## Rattus norvegicus Tbc1d9b TBC1 domain family member 9B

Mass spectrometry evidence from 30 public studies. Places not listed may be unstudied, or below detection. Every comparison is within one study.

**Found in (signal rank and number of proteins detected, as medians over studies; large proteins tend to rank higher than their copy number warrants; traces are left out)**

* submandibular gland	rank 510 of 4700 (1 study)
* neurointermediate lobe of pituitary	rank 1500 of 7400 (2 studies, 1500 to 1600)
* NR8383 cells	rank 2100 of 6000 (1 study)
* cardiomyocytes	rank 2100 of 5500 (1 study)
* INS-1E cells	rank 3200 of 10000 (1 study)
* left atrium	rank 2400 of 5600 (1 study)
* heart	rank 2500 of 6400 (3 studies, 1100 to 3000)
* right ventricle	rank 2400 of 5300 (1 study)
* left ventricle	rank 2400 of 5400 (1 study)
* right atrium	rank 2500 of 5700 (1 study)
* hippocampus	rank 3100 of 8000 (3 studies, 2000 to 4500)
* frontal cortex	rank 2900 of 5800 (2 studies, 2500 to 3200)
* glomerulus	rank 3000 of 6200 (1 study)
* kidney	rank 3400 of 7600 (2 studies, 3000 to 3800)
* kidney tubules	rank 3100 of 5900 (1 study)
* PC12 cells	rank 2600 of 3900 (1 study)
* trigeminal ganglion	rank 2900 of 4800 (1 study)
* bone marrow mesenchymal stromal cells	rank 3600 of 7300 (1 study)
* prostate	rank 2700 of 3900 (1 study)
* cerebellum molecular layer	rank 3100 of 5100 (1 study)
* nucleus accumbens	rank 2900 of 4600 (1 study)
* cerebellar white matter	rank 3100 of 4900 (1 study)
* spinal cord	rank 3800 of 6700 (2 studies, 3400 to 4200)
* cortical neurons	rank 3200 of 4700 (1 study)
* cultured neuronal cells	rank 3800 of 6300 (1 study)
* primitive heart tube	rank 4600 of 7100 (1 study)
* heart primordium	rank 4800 of 7200 (1 study)

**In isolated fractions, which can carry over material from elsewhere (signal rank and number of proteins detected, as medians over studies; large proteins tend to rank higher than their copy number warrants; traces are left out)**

* L6 myoblasts, membranes	rank 1600 of 6200 (1 study)
* INS-1E cells, cytoplasm	rank 2000 of 6800 (1 study)

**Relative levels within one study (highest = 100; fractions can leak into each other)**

* fractions of INS-1E cells: cytoplasm 100, whole 54, nucleus 11, membranes 9

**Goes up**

* angiotumoroid (tumor cells plus microvascular fragments) vs tumor cell spheroid, in angiotumoroids of primary rat breast tumor cells co-cultured with adipose-derived microvascular fragments in low-attachment culture vs spheroids of primary rat breast tumor cells grown in low-attachment culture: 1.5x (n=4)

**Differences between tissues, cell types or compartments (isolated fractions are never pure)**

* membrane fraction vs total lysate, in Rattus norvegicus INS-1E cells: 7.3x lower (n=3)
* nucleus vs total lysate, in Rattus norvegicus INS-1E cells: 5x lower (n=3)